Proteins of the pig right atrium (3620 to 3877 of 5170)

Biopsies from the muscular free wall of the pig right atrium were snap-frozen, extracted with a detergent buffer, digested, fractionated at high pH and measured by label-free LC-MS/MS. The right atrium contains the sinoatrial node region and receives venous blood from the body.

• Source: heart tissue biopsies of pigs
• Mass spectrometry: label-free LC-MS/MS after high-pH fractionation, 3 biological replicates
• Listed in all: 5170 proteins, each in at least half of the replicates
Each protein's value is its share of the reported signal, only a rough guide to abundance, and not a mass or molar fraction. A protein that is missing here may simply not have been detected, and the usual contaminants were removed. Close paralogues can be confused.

• PRKCD, protein kinase C, delta	6.9 ppm
• GNAI3, Sus scrofa guanine nucleotide binding protein (G protein), alpha inhibiting activity polypeptide 3 (GNAI3), mRNA.	6.9 ppm
• VASN, vasorin	6.9 ppm
• DTD1, D-tyrosyl-tRNA deacylase 1	6.9 ppm
• LAMTOR4, late endosomal/lysosomal adaptor, MAPK and MTOR activator 4	6.8 ppm
• TMEM201, Uncharacterized protein	6.8 ppm
• ENSSSCG00000003664, peptidylprolyl isomerase E (cyclophilin E)	6.8 ppm
• WASHC4	6.8 ppm
• GUCY1A3, guanylate cyclase soluble subunit alpha-3	6.8 ppm
• DAAM1, dishevelled associated activator of morphogenesis 1	6.8 ppm
• ECE1, endothelin converting enzyme 1	6.8 ppm
• MTO1, mitochondrial tRNA translation optimization 1	6.8 ppm
• FCHO2, FCH domain only 2	6.8 ppm
• NCOA5, nuclear receptor coactivator 5	6.8 ppm
• BCCIP, BRCA2 and CDKN1A interacting protein	6.7 ppm
• TM9SF3, transmembrane 9 superfamily member 3	6.7 ppm
• SMAD5, Uncharacterized protein	6.7 ppm
• DHX29	6.7 ppm
• GPX8, glutathione peroxidase 8 (putative)	6.7 ppm
• NUP43, nucleoporin 43kDa	6.7 ppm
• BAG1, BCL2-associated athanogene	6.7 ppm
• STK3, serine/threonine kinase 3	6.7 ppm
• SCAF4, SR-related CTD-associated factor 4	6.7 ppm
• ENSSSCG00000008774, TBC1 (tre-2/USP6, BUB2, cdc16) domain family, member 1	6.7 ppm
• CAMLG, calcium modulating ligand	6.7 ppm
• ADSS, adenylosuccinate synthetase isozyme 2	6.7 ppm
• C15orf61, chromosome 15 open reading frame 61	6.7 ppm
• NUBP2, nucleotide binding protein 2	6.7 ppm
• GPALPP1, GPALPP motifs containing 1	6.7 ppm
• LARP4, La ribonucleoprotein domain family, member 4	6.7 ppm
• PSME4, proteasome (prosome, macropain) activator subunit 4	6.7 ppm
• ENSSSCG00000015934, peptidylprolyl isomerase G (cyclophilin G)	6.7 ppm
• FAM83G, family with sequence similarity 83, member G	6.6 ppm
• ENSSSCG00000027283, Uncharacterized protein	6.6 ppm
• COMMD10, COMM domain containing 10	6.6 ppm
• NDUFAF2, NADH dehydrogenase (ubiquinone) complex I, assembly factor 2	6.6 ppm
• COX16, COX16 cytochrome c oxidase assembly homolog (S. cerevisiae)	6.6 ppm
• GOLGA1, Uncharacterized protein	6.6 ppm
• ENSSSCG00000025731, alkB, alkylation repair homolog 3 (E. coli)	6.6 ppm
• CREG1, cellular repressor of E1A-stimulated genes 1	6.6 ppm
• ENSSSCG00000024931, nudix (nucleoside diphosphate linked moiety X)-type motif 16	6.6 ppm
• ENSSSCG00000014623, Uncharacterized protein	6.6 ppm
• ENSSSCG00000005776, Uncharacterized protein	6.6 ppm
• LARP4B, La ribonucleoprotein domain family, member 4B	6.6 ppm
• HDDC3, HD domain containing 3	6.6 ppm
• ELP3, Uncharacterized protein	6.6 ppm
• FOLR1, folate receptor 1	6.6 ppm
• LPGAT1, lysophosphatidylglycerol acyltransferase 1	6.6 ppm
• ZBTB20, Uncharacterized protein	6.6 ppm
• VSNL1	6.6 ppm
• MDC1, mediator of DNA-damage checkpoint 1	6.6 ppm
• DIAPH2, diaphanous-related formin 2	6.6 ppm
• SUGP2, SURP and G patch domain containing 2	6.6 ppm
• NUP210, nucleoporin 210kDa	6.6 ppm
• CWC15, CWC15 spliceosome-associated protein	6.5 ppm
• ADAM10, Disintegrin and metalloproteinase domain-containing protein 10	6.5 ppm
• DPM1, Sus scrofa dolichyl-phosphate mannosyltransferase polypeptide 1, catalytic subunit (DPM1), mRNA.	6.5 ppm
• RARS2, Uncharacterized protein	6.5 ppm
• RBM17, RNA binding motif protein 17	6.5 ppm
• OARD1, Uncharacterized protein	6.5 ppm
• RAB23, RAB23, member RAS oncogene family	6.5 ppm
• AP2S1, adaptor-related protein complex 2, sigma 1 subunit	6.5 ppm
• PPP1R14A, Sus scrofa protein phosphatase 1, regulatory (inhibitor) subunit 14A (PPP1R14A), mRNA.	6.5 ppm
• UNC45A, unc-45 homolog A (C. elegans)	6.5 ppm
• TJP2, tight junction protein 2	6.5 ppm
• ANXA8, Sus scrofa annexin A8 (ANXA8), mRNA.	6.5 ppm
• ENSSSCG00000024011, Uncharacterized protein	6.4 ppm
• CDC42EP4, CDC42 effector protein (Rho GTPase binding) 4	6.4 ppm
• CNTFR, ciliary neurotrophic factor receptor	6.4 ppm
• ENSSSCG00000015902	6.4 ppm
• ENSSSCG00000022367, Uncharacterized protein	6.4 ppm
• ELAC2, elaC ribonuclease Z 2	6.4 ppm
• ATP13A1, ATPase type 13A1	6.4 ppm
• TTC21B, Uncharacterized protein	6.4 ppm
• ENSSSCG00000028074, pumilio RNA-binding family member 1	6.4 ppm
• PIN4, protein (peptidylprolyl cis/trans isomerase) NIMA-interacting, 4 (parvulin)	6.4 ppm
• RPTOR, Uncharacterized protein	6.4 ppm
• TERF2, telomeric repeat binding factor 2	6.4 ppm
• RALGAPB, Uncharacterized protein	6.4 ppm
• ENSSSCG00000007758	6.4 ppm
• PTK7, protein tyrosine kinase 7	6.3 ppm
• TMEM85, ER membrane protein complex subunit 4	6.3 ppm
• SCYL2, Uncharacterized protein	6.3 ppm
• ENSSSCG00000022392, COP9 signalosome subunit 7B	6.3 ppm
• ENSSSCG00000030635, Uncharacterized protein	6.3 ppm
• RABGAP1	6.3 ppm
• NUDT6, nudix (nucleoside diphosphate linked moiety X)-type motif 6	6.3 ppm
• ENSSSCG00000012102	6.3 ppm
• UBE4A, ubiquitination factor E4A	6.3 ppm
• PNN, pinin, desmosome associated protein	6.3 ppm
• UBR3, Uncharacterized protein	6.3 ppm
• ANKRD13A	6.3 ppm
• GOSR1, golgi SNAP receptor complex member 1	6.3 ppm
• ENSSSCG00000027345, Uncharacterized protein	6.3 ppm
• FAM50A, family with sequence similarity 50, member A	6.3 ppm
• ENPEP, glutamyl aminopeptidase (aminopeptidase A)	6.3 ppm
• HDAC4, histone deacetylase 4	6.3 ppm
• HIGD2A, Sus scrofa HIG1 hypoxia inducible domain family, member 2A (HIGD2A), mRNA.	6.2 ppm
• NUP107, Uncharacterized protein	6.2 ppm
• ENSSSCG00000027723, Uncharacterized protein	6.2 ppm
• CAMK1D, calcium/calmodulin-dependent protein kinase ID	6.2 ppm
• SETD9, SET domain containing 9	6.2 ppm
• RIC8A, RIC8 guanine nucleotide exchange factor A	6.2 ppm
• ENSSSCG00000024540, Uncharacterized protein	6.2 ppm
• PIGT, Uncharacterized protein	6.2 ppm
• ATP6V1G1	6.2 ppm
• ENSSSCG00000004583, general transcription factor IIA, 2, 12kDa	6.2 ppm
• RNF214, ring finger protein 214	6.2 ppm
• MSH2, Sus scrofa mutS homolog 2, colon cancer, nonpolyposis type 1 (E. coli) (MSH2), mRNA.	6.2 ppm
• CPSF2, Uncharacterized protein	6.2 ppm
• ENSSSCG00000027912, COMM domain containing 8	6.2 ppm
• SPCS1, Sus scrofa signal peptidase complex subunit 1 homolog (S. cerevisiae) (SPCS1), mRNA.	6.2 ppm
• MCU, mitochondrial calcium uniporter	6.2 ppm
• BID, BH3-interacting domain death agonist	6.2 ppm
• ENSSSCG00000030865, Uncharacterized protein	6.2 ppm
• CLPTM1, cleft lip and palate associated transmembrane protein 1	6.2 ppm
• ENSSSCG00000006109, family with sequence similarity 92, member A1	6.2 ppm
• MYO5A, Uncharacterized protein	6.1 ppm
• ENSSSCG00000021236	6.1 ppm
• SCYL1, SCY1-like 1 (S. cerevisiae)	6.1 ppm
• ARMC6, armadillo repeat containing 6	6.1 ppm
• ASH2L, ash2 (absent, small, or homeotic)-like (Drosophila)	6.1 ppm
• RNASET2, Uncharacterized protein	6.1 ppm
• BOD1L1, biorientation of chromosomes in cell division 1-like 1	6.1 ppm
• KANK1, Uncharacterized protein	6.1 ppm
• UROS, uroporphyrinogen III synthase	6.1 ppm
• DPH5, diphthamide biosynthesis 5	6.1 ppm
• ELMSAN1, Uncharacterized protein	6.1 ppm
• ENSSSCG00000009934, potassium channel tetramerization domain containing 10	6.1 ppm
• FNBP1, formin binding protein 1	6.1 ppm
• ATP6V1C1, ATPase, H+ transporting, lysosomal 42kDa, V1 subunit C1	6.1 ppm
• ARIH2, ariadne RBR E3 ubiquitin protein ligase 2	6.1 ppm
• ZHX2, zinc fingers and homeoboxes 2	6.1 ppm
• VAV1, vav 1 guanine nucleotide exchange factor	6.1 ppm
• ENSSSCG00000004206, Uncharacterized protein	6.1 ppm
• RPAP3, RNA polymerase II associated protein 3	6.1 ppm
• ENSSSCG00000027264, Uncharacterized protein	6.1 ppm
• ENSSSCG00000021278, eukaryotic translation initiation factor 4B	6 ppm
• ABCF2, Uncharacterized protein	6 ppm
• ENSSSCG00000029066, Uncharacterized protein	6 ppm
• PGM2L1, phosphoglucomutase 2-like 1	6 ppm
• GLTP, glycolipid transfer protein	6 ppm
• ENSSSCG00000027248, karyopherin alpha 4 (importin alpha 3)	6 ppm
• PDE2A, Uncharacterized protein	6 ppm
• FKBP7, FK506 binding protein 7	6 ppm
• GAB1, GRB2-associated binding protein 1	6 ppm
• LARP7, Sus scrofa La ribonucleoprotein domain family, member 7 (LARP7), mRNA.	6 ppm
• ZDHHC5, zinc finger, DHHC-type containing 5	5.9 ppm
• PHI-1, Sus scrofa ubiquitous PKC-potentiated PP1 inhibitor (PHI-1), mRNA.	5.9 ppm
• OSBPL1A, oxysterol binding protein-like 1A	5.9 ppm
• ENSSSCG00000029481, complexin 1	5.9 ppm
• CHERP, calcium homeostasis endoplasmic reticulum protein	5.9 ppm
• PPP1R13B	5.9 ppm
• BAK1, BCL2-antagonist/killer 1	5.9 ppm
• HACL1, Uncharacterized protein	5.9 ppm
• TXLNG, taxilin gamma	5.9 ppm
• TOMM40L, translocase of outer mitochondrial membrane 40 homolog (yeast)-like	5.8 ppm
• NAV1, Uncharacterized protein	5.8 ppm
• NFKB2, Uncharacterized protein	5.8 ppm
• SLC9A1, Sus scrofa solute carrier family 9 (sodium/hydrogen exchanger), member 1 (SLC9A1), mRNA.	5.8 ppm
• NOLC1, nucleolar and coiled-body phosphoprotein 1	5.8 ppm
• TRIM59	5.8 ppm
• RWDD1, RWD domain containing 1	5.8 ppm
• PAF1, Uncharacterized protein	5.8 ppm
• EXOSC10, exosome component 10	5.8 ppm
• ACBD5, acyl-CoA binding domain containing 5	5.8 ppm
• TTC7B, Uncharacterized protein	5.8 ppm
• LRRC20, leucine rich repeat containing 20	5.8 ppm
• ENSSSCG00000021656, kalirin, RhoGEF kinase	5.8 ppm
• PTBP3, Sus scrofa ROD1 regulator of differentiation 1 (S. pombe) (ROD1), mRNA.	5.8 ppm
• PRKG1, cGMP-dependent protein kinase 1	5.7 ppm
• TIMP-3, TIMP metallopeptidase inhibitor 3	5.7 ppm
• ENSSSCG00000010154, tubulin folding cofactor E	5.7 ppm
• PET100, PET100 homolog (S. cerevisiae)	5.7 ppm
• ENSSSCG00000024838, Uncharacterized protein	5.7 ppm
• ENSSSCG00000027341, Uncharacterized protein	5.7 ppm
• ENSSSCG00000025106, Uncharacterized protein	5.7 ppm
• DNAJC2	5.7 ppm
• EIF2B5, eukaryotic translation initiation factor 2B, subunit 5 epsilon, 82kDa	5.7 ppm
• ENSSSCG00000028150, LSM12 homolog (S. cerevisiae)	5.6 ppm
• PLEKHF1, pleckstrin homology domain containing, family F (with FYVE domain) member 1	5.6 ppm
• ACOT8, acyl-CoA thioesterase 8	5.6 ppm
• ENSSSCG00000015899, Uncharacterized protein	5.6 ppm
• TBC1D9B, TBC1 domain family, member 9B (with GRAM domain)	5.6 ppm
• LIG3	5.6 ppm
• USP19, ubiquitin specific peptidase 19	5.6 ppm
• ENSSSCG00000022262	5.6 ppm
• ENSSSCG00000011817, coiled-coil domain containing 50	5.6 ppm
• DNASE2, deoxyribonuclease II, lysosomal	5.6 ppm
• ENSSSCP00000011544, mitochondrial amidoxime reducing component 1	5.6 ppm
• ENSSSCG00000004122, epilepsy, progressive myoclonus type 2A, Lafora disease (laforin)	5.6 ppm
• THBS3, thrombospondin 3	5.6 ppm
• SEC63, SEC63 homolog (S. cerevisiae)	5.6 ppm
• RIPK1, receptor (TNFRSF)-interacting serine-threonine kinase 1	5.6 ppm
• SAMD4A, sterile alpha motif domain containing 4A	5.6 ppm
• TATDN3, TatD DNase domain containing 3	5.6 ppm
• SERPINA6, Sus scrofa serpin peptidase inhibitor, clade A (alpha-1 antiproteinase, antitrypsin), member 6 (SERPINA6), mRNA.	5.6 ppm
• SH3GL2, SH3-domain GRB2-like 2	5.6 ppm
• SHOC2, soc-2 suppressor of clear homolog (C. elegans)	5.5 ppm
• MCUR1, mitochondrial calcium uniporter regulator 1	5.5 ppm
• MICAL3, microtubule associated monooxygenase, calponin and LIM domain containing 3	5.5 ppm
• KIF21A, kinesin family member 21A	5.5 ppm
• TBC1D4	5.5 ppm
• CCDC127, Coiled-coil domain-containing protein 127	5.5 ppm
• MAZ, MYC-associated zinc finger protein (purine-binding transcription factor)	5.5 ppm
• PDIA2, protein disulfide isomerase family A, member 2	5.5 ppm
• CLNS1A, chloride channel, nucleotide-sensitive, 1A	5.5 ppm
• SENP8, SUMO/sentrin specific peptidase family member 8	5.5 ppm
• ENSSSCG00000009772, transmembrane emp24 domain trafficking protein 2	5.5 ppm
• DNAJB5, DnaJ (Hsp40) homolog, subfamily B, member 5	5.5 ppm
• ENSSSCG00000023425, Uncharacterized protein	5.5 ppm
• NISCH, nischarin	5.4 ppm
• VRK1, vaccinia related kinase 1	5.4 ppm
• ENSSSCG00000009721, Uncharacterized protein	5.4 ppm
• RP2, retinitis pigmentosa 2 (X-linked recessive)	5.4 ppm
• URM1, ubiquitin related modifier 1	5.4 ppm
• EDC3, enhancer of mRNA decapping 3	5.4 ppm
• DENND4C, DENN/MADD domain containing 4C	5.4 ppm
• ATG16L1, autophagy related 16-like 1 (S. cerevisiae)	5.4 ppm
• THUMPD2, THUMP domain containing 2	5.4 ppm
• NCOR2, Sus scrofa nuclear receptor corepressor 2 (LOC733643), mRNA.	5.4 ppm
• ZNF512, zinc finger protein 512	5.4 ppm
• OVCA2, Uncharacterized protein	5.4 ppm
• DDX18, DEAD (Asp-Glu-Ala-Asp) box polypeptide 18	5.4 ppm
• SEPW1, selenoprotein W, 1	5.4 ppm
• ITGB3, Sus scrofa integrin, beta 3 (platelet glycoprotein IIIa, antigen CD61) (ITGB3), mRNA.	5.4 ppm
• PXK, PX domain containing serine/threonine kinase	5.4 ppm
• LAD1, ladinin 1	5.4 ppm
• MTUS2, Uncharacterized protein	5.4 ppm
• PPP6R1, protein phosphatase 6, regulatory subunit 1	5.4 ppm
• MED1, mediator complex subunit 1	5.4 ppm
• PM20D1, peptidase M20 domain containing 1	5.4 ppm
• FOLR2, folate receptor 2	5.4 ppm
• CRBN, cereblon	5.4 ppm
• SYNJ1, synaptojanin 1	5.4 ppm
• PRNP, Sus scrofa prion protein (PRNP), mRNA.	5.4 ppm
• SPTLC1, serine palmitoyltransferase, long chain base subunit 1	5.4 ppm
• NBEA, Uncharacterized protein	5.4 ppm
• PLD3, phospholipase D family, member 3	5.4 ppm
• GP91-PHOX, cytochrome b-245, beta polypeptide	5.4 ppm
• CNOT3, CCR4-NOT transcription complex, subunit 3	5.4 ppm
• PNPLA2, Sus scrofa patatin-like phospholipase domain containing 2 (PNPLA2), mRNA.	5.3 ppm
• ENSSSCG00000029638, Sulfurtransferase	5.3 ppm
• BHLHB9, basic helix-loop-helix domain containing, class B, 9	5.3 ppm
• MVK, mevalonate kinase	5.3 ppm
• KPNA1, Sus scrofa karyopherin alpha 1 (importin alpha 5) (KPNA1), mRNA.	5.3 ppm
• EIPR1, tumor suppressing subtransferable candidate 1	5.3 ppm
• HMGCS1, 3-hydroxy-3-methylglutaryl-CoA synthase 1 (soluble)	5.3 ppm
• SNAPIN, SNAP-associated protein	5.3 ppm
• IGSF1, immunoglobulin superfamily, member 1	5.3 ppm
• CADM3, cell adhesion molecule 3	5.3 ppm
• ENSSSCG00000009848, Uncharacterized protein	5.3 ppm
• TLR2, Sus scrofa toll-like receptor 2 (TLR2), mRNA.	5.3 ppm
• TMEM120A, transmembrane protein 120A	5.3 ppm
• AFAP1L2, actin filament associated protein 1-like 2	5.3 ppm
• MTRF1, mitochondrial translational release factor 1	5.3 ppm
• ENSSSCG00000024951, Rho GTPase activating protein 17	5.3 ppm
• ENSSSCG00000007347, Uncharacterized protein	5.3 ppm